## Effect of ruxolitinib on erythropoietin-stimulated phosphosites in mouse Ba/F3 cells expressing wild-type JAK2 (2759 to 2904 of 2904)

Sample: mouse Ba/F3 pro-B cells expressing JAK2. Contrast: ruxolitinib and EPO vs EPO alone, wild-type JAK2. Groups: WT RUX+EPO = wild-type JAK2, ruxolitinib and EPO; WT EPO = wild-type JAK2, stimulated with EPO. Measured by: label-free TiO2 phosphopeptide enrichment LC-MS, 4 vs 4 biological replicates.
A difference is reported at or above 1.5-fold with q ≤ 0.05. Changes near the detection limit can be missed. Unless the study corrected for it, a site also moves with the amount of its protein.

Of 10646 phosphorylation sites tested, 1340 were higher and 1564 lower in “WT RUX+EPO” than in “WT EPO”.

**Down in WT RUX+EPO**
  Myocyte-specific enhancer factor 2A (Mef2a S406) [Q60929] — 1.7x, 3/3 agree, q=0.04
  PHD finger protein 20 (Phf20 S159) [Q8BLG0] — 1.7x, 3/3 agree, q=0.03
  Ribosomal protein S6 kinase delta-1 (Rps6kc1 S548) [Q8BLK9] — 1.7x, 4/4 agree, q=0.03
  Dedicator of cytokinesis protein 10 (Dock10 S877) [Q8BZN6] — 1.7x, 4/4 agree, q=0.006
  Fibronectin type-III domain-containing protein 3A (Fndc3a S207) [Q8BX90] — 1.7x, 3/3 agree, q=0.02
  HIRA-interacting protein 3 (Hirip3 S331) [Q8BLH7] — 1.6x, 4/4 agree, q=0.04
  26S proteasome non-ATPase regulatory subunit 2 (Psmd2 S361) [Q8VDM4] — 1.6x, 4/4 agree, q=0.009
  Integrator complex subunit 10 (Ints10 S382) [Q8K2A7] — 1.6x, 4/4 agree, q=0.02
  CCAAT/enhancer-binding protein beta (Cebpb T188) [P28033] — 1.6x, 4/4 agree, q=0.04
  Nucleoprotein TPR (Tpr S2141) [F6ZDS4] — 1.6x, 4/4 agree, q=0.04
  Zinc finger CCCH domain-containing protein 18 (Zc3h18 S771) [Q0P678] — 1.6x, 3/3 agree, q=0.009
  Rho GTPase-activating protein 6 (Arhgap6 S368) [O54834] — 1.6x, 3/3 agree, q=0.04
  Ashwin (Q922M7 S189) — 1.6x, 4/4 agree, q=0.005
  Leukosialin (Spn S394) [P15702] — 1.6x, 4/4 agree, q=0.05
  Synergin gamma (Synrg S998) [Q5SV85] — 1.6x, 4/4 agree, q=0.003
  Vimentin (Vim S339) [P20152] — 1.6x, 3/3 agree, q=0.04
  Choline-phosphate cytidylyltransferase A (Pcyt1a S331) [P49586] — 1.6x, 4/4 agree, q=0.004
  Inactive tyrosine-protein kinase PEAK1 (Peak1 S852) [Q69Z38] — 1.6x, 4/4 agree, q=0.05
  Chromosome alignment-maintaining phosphoprotein 1 (Champ1 S603) [Q8K327] — 1.6x, 4/4 agree, q=0.03
  SWI/SNF-related matrix-associated actin-dependent regulator of chromatin subfamily A member 5 (Smarca5 S115) [Q91ZW3] — 1.6x, 4/4 agree, q=0.03
  Rho GTPase-activating protein 28 (Arhgap28 S53) [Q8BN58] — 1.6x, 4/4 agree, q=0.02
  PDZ and LIM domain protein 2 (Pdlim2 S204) [Q8R1G6] — 1.6x, 4/4 agree, q=0.01
  ATP-dependent RNA helicase DDX55 (Ddx55 S544) [Q6ZPL9] — 1.6x, 4/4 agree, q=0.05
  RNA-binding protein 27 (Rbm27 S120) [Q5SFM8] — 1.6x, 4/4 agree, q=0.01
  Ankyrin repeat domain-containing protein 11 (Ankrd11 S838) [E9Q4F7] — 1.6x, 4/4 agree, q=0.01
  Synaptotagmin-like protein 3 (Sytl3 S230) [Q99N48] — 1.6x, 4/4 agree, q=0.005
  Na(+)/H(+) exchange regulatory cofactor NHE-RF1 (Nherf1 S285) [P70441] — 1.6x, 4/4 agree, q=0.006
  Jupiter microtubule associated homolog 1 (Jpt1 S131) [P97825] — 1.6x, 4/4 agree, q=0.01
  (E3-independent) E2 ubiquitin-conjugating enzyme UBE2O (Ube2o S510) [Q6ZPJ3] — 1.6x, 4/4 agree, q=0.01
  Transcriptional regulator ATRX (Atrx S1290) [Q61687] — 1.6x, 4/4 agree, q=0.04
  Thyroid hormone receptor-associated protein 3 (Thrap3 S253) [Q569Z6] — 1.6x, 4/4 agree, q=0.01
  Galactokinase (Galk1 S230) [Q9R0N0] — 1.6x, 2/2 agree, q=0.03
  CDK5 regulatory subunit-associated protein 2 (Cdk5rap2 S1243) [Q8K389] — 1.6x, 4/4 agree, q=0.01
  Centrosomal protein of 135 kDa (Cep135 S1130) [Q6P5D4] — 1.6x, 3/3 agree, q=0.04
  TBC1 domain family member 1 (Tbc1d1 S231) [Q60949] — 1.6x, 4/4 agree, q=0.04
  Vacuolar protein sorting 13D (Vps13d T1756 and/or S1760) [B1ART1] — 1.6x, 3/3 agree, q=0.02
  Cryptochrome-2 (Cry2 S557) [Q9R194] — 1.6x, 4/4 agree, q=0.01
  Splicing factor Cactin (Cactin S96) [Q9CS00] — 1.6x, 4/4 agree, q=0.008
  Condensin complex subunit 2 (Ncaph T43) [Q8C156] — 1.6x, 4/4 agree, q=0.02
  Targeting protein for Xklp2 (Tpx2 S645) [A2APB8] — 1.6x, 3/3 agree, q=0.03
  Brefeldin A-inhibited guanine nucleotide-exchange protein 1 (Arfgef1 S1566) [G3X9K3] — 1.6x, 4/4 agree, q=0.007
  Serine/threonine-protein phosphatase 6 regulatory subunit 2 (Ppp6r2 S670) [Q8R3Q2] — 1.6x, 4/4 agree, q=0.01
  28 kDa heat- and acid-stable phosphoprotein (Pdap1 S178) [Q3UHX2] — 1.6x, 3/3 agree, q=0.01
  Telomeric repeat-binding factor 2 (Terf2 S367) [O35144] — 1.6x, 4/4 agree, q=0.04
  Large ribosomal subunit protein eL18 (Rpl18 T158) [P35980] — 1.6x, 3/3 agree, q=0.02
  Coiled-coil domain-containing protein 57 (Ccdc57 S517) [Q6PHN1] — 1.6x, 4/4 agree, q=0.01
  Large ribosomal subunit protein uL30 (Rpl7 T17) [P14148] — 1.6x, 3/3 agree, q=0.03
  Proliferation marker protein Ki-67 (Mki67 S1825) [E9PVX6] — 1.6x, 4/4 agree, q=0.02
  Integrator complex subunit 3 (Ints3 S993) [Q7TPD0] — 1.6x, 4/4 agree, q=0.03
  Sterile alpha motif domain-containing protein 1 (Samd1 S150) [D3YXK1] — 1.6x, 4/4 agree, q=0.009
  Centromere protein U (Cenpu S186) [Q8C4M7] — 1.6x, 4/4 agree, q=0.02
  Nucleolar and coiled-body phosphoprotein 1 (Nolc1 T600) [E9Q5C9] — 1.6x, 3/3 agree, q=0.05
  EH domain-binding protein 1-like protein 1 (Ehbp1l1 S1444) [Q99MS7] — 1.6x, 4/4 agree, q=0.02
  Retinoic acid-induced protein 1 (Rai1 S1116) [Q61818] — 1.6x, 4/4 agree, q=0.03
  PDZ and LIM domain protein 2 (Pdlim2 S199) [Q8R1G6] — 1.6x, 4/4 agree, q=0.006
  Double-strand break repair protein MRE11 (Mre11 S2) [Q61216] — 1.6x, 3/3 agree, q=0.02
  Far upstream element-binding protein 2 (Khsrp S56) [Q3U0V1] — 1.6x, 3/3 agree, q=0.04
  Plectin (Plec S4396) [Q9QXS1] — 1.6x, 4/4 agree, q=0.004
  Nuclear migration protein nudC (Nudc S139) [O35685] — 1.6x, 3/3 agree, q=0.01
  Zinc finger protein ZFPM1 (Zfpm1 T944) [O35615] — 1.6x, 4/4 agree, q=0.02
  Oxysterol-binding protein 1 (Osbp S238) [Q3B7Z2] — 1.6x, 4/4 agree, q=0.04
  Serine/arginine-rich splicing factor 2 (Srsf2 S202) [Q62093] — 1.6x, 4/4 agree, q=0.03
  Protein PRRC2A (Prrc2a S378) [Q7TSC1] — 1.6x, 4/4 agree, q=0.007
  Solute carrier family 4 (anion exchanger), member 1, adaptor protein (Slc4a1ap S258) [E9Q585] — 1.6x, 4/4 agree, q=0.007
  La-related protein 4 (Larp4 S717) [Q8BWW4] — 1.6x, 4/4 agree, q=0.01
  Regulatory-associated protein of mTOR (Rptor S722) [Q8K4Q0] — 1.6x, 4/4 agree, q=0.02
  Zinc finger homeobox protein 2 (Zfhx2 S1118) [Q2MHN3] — 1.6x, 4/4 agree, q=0.02
  Cysteine-rich protein 2-binding protein (Kat14 S284) [Q8CID0] — 1.6x, 3/3 agree, q=0.03
  Fructose-bisphosphate aldolase A (Aldoa S36) [P05064] — 1.6x, 4/4 agree, q=0.02
  ATP-dependent RNA helicase DDX51 (Ddx51 S432) [Q6P9R1] — 1.6x, 4/4 agree, q=0.05
  DNA topoisomerase 2-beta (Top2b S1328) [Q64511] — 1.6x, 3/3 agree, q=0.04
  CD2-associated protein (Cd2ap S404) [Q9JLQ0] — 1.6x, 4/4 agree, q=0.03
  Striatin-3 (Strn3 S229) [Q9ERG2] — 1.6x, 2/2 agree, q=0.04
  Protein IWS1 homolog (Iws1 S321) [Q8C1D8] — 1.6x, 4/4 agree, q=0.02
  FACT complex subunit SPT16 (Supt16h S986) [Q920B9] — 1.6x, 4/4 agree, q=0.03
  Intraflagellar transport protein 140 homolog (Ift140 S1445) [E9PY46] — 1.6x, 4/4 agree, q=0.03
  DNA replication licensing factor MCM3 (Mcm3 T735) [P25206] — 1.6x, 4/4 agree, q=0.02
  Histone-lysine N-methyltransferase 2C (Kmt2c S1301) [Q8BRH4] — 1.6x, 4/4 agree, q=0.04
  ATP-dependent RNA helicase DDX3X (Ddx3x S594) [Q62167] — 1.6x, 4/4 agree, q=0.02
  WD repeat-containing protein 37 (Wdr37 S30) [Q8CBE3] — 1.6x, 3/3 agree, q=0.05
  Interferon regulatory factor 2-binding protein 2 (Irf2bp2 S71) [E9Q1P8] — 1.6x, 4/4 agree, q=0.009
  Protein SREK1IP1 (Srek1ip1 S96) [Q4V9W2] — 1.6x, 4/4 agree, q=0.02
  Telomere-associated protein RIF1 (Rif1 S391) [Q6PR54] — 1.6x, 4/4 agree, q=0.01
  Inactive tyrosine-protein kinase PEAK1 (Peak1 S569) [Q69Z38] — 1.6x, 4/4 agree, q=0.005
  Apolipoprotein B receptor (Apobr S484) [Q8VBT6] — 1.6x, 3/3 agree, q=0.02
  Integrator complex assembly factor BRAT1 (Brat1 S685) [Q8C3R1] — 1.6x, 4/4 agree, q=0.04
  Myb-binding protein 1A (Mybbp1a S435) [Q7TPV4] — 1.6x, 3/3 agree, q=0.02
  Protein IWS1 homolog (Iws1 S366) [Q8C1D8] — 1.6x, 4/4 agree, q=0.02
  WD repeat-containing protein 7 (Wdr7 S1455) [Q920I9] — 1.6x, 3/3 agree, q=0.02
  26S proteasome non-ATPase regulatory subunit 4 (Psmd4 T250) [O35226] — 1.6x, 4/4 agree, q=0.05
  Transforming growth factor beta regulator 1 (Tbrg1 S395) [Q3UB74] — 1.6x, 4/4 agree, q=0.02
  Inactive tyrosine-protein kinase PRAG1 (Prag1 S131) [Q571I4] — 1.6x, 4/4 agree, q=0.008
  Target of Myb1 membrane trafficking protein (Tom1 S472) [O88746] — 1.6x, 4/4 agree, q=0.003
  Interferon regulatory factor 2-binding protein 1 (Irf2bp1 S436) [Q8R3Y8] — 1.6x, 4/4 agree, q=0.04
  ESF1 homolog (Esf1 S689) [Q3V1V3] — 1.6x, 4/4 agree, q=0.006
  Serine/arginine repetitive matrix protein 2 (Srrm2 T1390) [Q8BTI8] — 1.5x, 4/4 agree, q=0.05
  Protein mono-ADP-ribosyltransferase PARP4 (Parp4 S1681) [E9PYK3] — 1.5x, 4/4 agree, q=0.04
  BRCA2-interacting transcriptional repressor EMSY (Emsy S200) [Q8BMB0] — 1.5x, 4/4 agree, q=0.02
  BRCA2-interacting transcriptional repressor EMSY (Emsy S202) [Q8BMB0] — 1.5x, 4/4 agree, q=0.02
  Inactive phospholipase C-like protein 2 (Plcl2 S1114) [Q8K394] — 1.5x, 4/4 agree, q=0.02
  Surfeit locus protein 6 (Surf6 S55) [P70279] — 1.5x, 3/3 agree, q=0.02
  G2/mitotic-specific cyclin-B2 (Ccnb2 S397) [P30276] — 1.5x, 4/4 agree, q=0.03
  Epidermal growth factor receptor substrate 15 (Eps15 T779) [P42567] — 1.5x, 4/4 agree, q=0.007
  Integrator complex subunit 12 (Ints12 S377) [Q9D168] — 1.5x, 4/4 agree, q=0.01
  Transcriptional repressor NF-X1 (Nfx1 S81) [B1AY10] — 1.5x, 4/4 agree, q=0.03
  Large ribosomal subunit protein uL23 (Rpl23a S43) [P62751] — 1.5x, 4/4 agree, q=0.05
  COP9 signalosome complex subunit 3 (Cops3 S410) [O88543] — 1.5x, 4/4 agree, q=0.02
  Ribosomal RNA small subunit methyltransferase NEP1 (Emg1 S2 and/or S5) [O35130] — 1.5x, 3/3 agree, q=0.03
  Nuclear pore complex protein Nup214 (Nup214 S930) [Q80U93] — 1.5x, 4/4 agree, q=0.02
  High affinity immunoglobulin epsilon receptor subunit gamma (Fcer1g Y76) [P20491] — 1.5x, 3/3 agree, q=0.04
  Serine/arginine repetitive matrix protein 2 (Srrm2 S2535) [Q8BTI8] — 1.5x, 4/4 agree, q=0.006
  Nucleolin (Ncl T76) [P09405] — 1.5x, 4/4 agree, q=0.03
  CCAAT/enhancer-binding protein epsilon (Cebpe S181) [Q6PZD9] — 1.5x, 4/4 agree, q=0.02
  Y-box-binding protein 3 (Ybx3 S328) [Q9JKB3] — 1.5x, 4/4 agree, q=0.006
  Testis-expressed protein 2 (Tex2 S265) [Q6ZPJ0] — 1.5x, 4/4 agree, q=0.04
  Activated CDC42 kinase 1 (Tnk2 S800) [O54967] — 1.5x, 4/4 agree, q=0.04
  Interferon-induced, double-stranded RNA-activated protein kinase (Eif2ak2 S223) [Q03963] — 1.5x, 3/3 agree, q=0.05
  Serine/arginine repetitive matrix protein 2 (Srrm2 S1667) [Q8BTI8] — 1.5x, 4/4 agree, q=0.04
  Inverted formin-2 (Inf2 T1203) [Q0GNC1] — 1.5x, 3/3 agree, q=0.04
  Rho GDP-dissociation inhibitor 1 (Arhgdia S34) [Q99PT1] — 1.5x, 4/4 agree, q=0.03
  Centrosomal protein of 97 kDa (Cep97 S410 and/or S413) [Q9CZ62] — 1.5x, 4/4 agree, q=0.01
  Treacle protein (Tcof1 S593) [O08784] — 1.5x, 2/2 agree, q=0.05
  Larp2 S139 [Q8R3F0] — 1.5x, 4/4 agree, q=0.03
  ARF GTPase-activating protein GIT2 (Git2 S463) [Q9JLQ2] — 1.5x, 3/3 agree, q=0.02
  Fructose-bisphosphate aldolase A (Aldoa T9) [P05064] — 1.5x, 4/4 agree, q=0.02
  Inactive rhomboid protein 2 (Rhbdf2 S298) [Q80WQ6] — 1.5x, 4/4 agree, q=0.01
  Serine/arginine repetitive matrix protein 1 (Srrm1 S816) [Q52KI8] — 1.5x, 4/4 agree, q=0.03
  DNA-directed RNA polymerase II subunit GRINL1A (Polr2m S362) [Q6P6I6] — 1.5x, 4/4 agree, q=0.01
  F-BAR domain only protein 1 (Fcho1 S343) [Q8K285] — 1.5x, 4/4 agree, q=0.01
  Heterogeneous nuclear ribonucleoprotein K (Hnrnpk S420) [P61979] — 1.5x, 4/4 agree, q=0.05
  Serine/threonine-protein kinase TAO3 (Taok3 S442) [Q8BYC6] — 1.5x, 4/4 agree, q=0.03
  Pogo transposable element with ZNF domain (Pogz S421) [Q8BZH4] — 1.5x, 4/4 agree, q=0.04
  Transcription intermediary factor 1-alpha (Trim24 S812) [Q64127] — 1.5x, 4/4 agree, q=0.04
  Serine/arginine repetitive matrix protein 1 (Srrm1 S810) [Q52KI8] — 1.5x, 4/4 agree, q=0.04
  Myocardin-related transcription factor B (Mrtfb S209) [P59759] — 1.5x, 4/4 agree, q=0.04
  Zinc finger CCCH domain-containing protein 14 (Zc3h14 S515) [Q8BJ05] — 1.5x, 4/4 agree, q=0.05
  Transcription factor 12 (Tcf12 S386) [Q61286] — 1.5x, 3/3 agree, q=0.05
  Nuclear factor NF-kappa-B p100 subunit (Nfkb2 S812) [Q9WTK5] — 1.5x, 4/4 agree, q=0.04
  Large subunit GTPase 1 homolog (Lsg1 S258) [Q3UM18] — 1.5x, 4/4 agree, q=0.02
  Unconventional myosin-XVIIIa (Myo18a S2025) [Q9JMH9] — 1.5x, 4/4 agree, q=0.02
  Probable ribonuclease ZC3H12D (Zc3h12d S289) [Q8BIY3] — 1.5x, 4/4 agree, q=0.009
  Chloride intracellular channel protein 4 (Clic4 S236) [Q9QYB1] — 1.5x, 4/4 agree, q=0.02
  Pre-mRNA-splicing factor CWC22 homolog (Cwc22 S829) [Q8C5N3] — 1.5x, 4/4 agree, q=0.03
  Transmembrane protein 185B (Tmem185b S333) [Q8R3R5] — 1.5x, 4/4 agree, q=0.04
  E3 ubiquitin-protein ligase UBR4 (Ubr4 S178) [A2AN08] — 1.5x, 4/4 agree, q=0.02
  Proliferation marker protein Ki-67 (Mki67 S1152) [E9PVX6] — 1.5x, 4/4 agree, q=0.01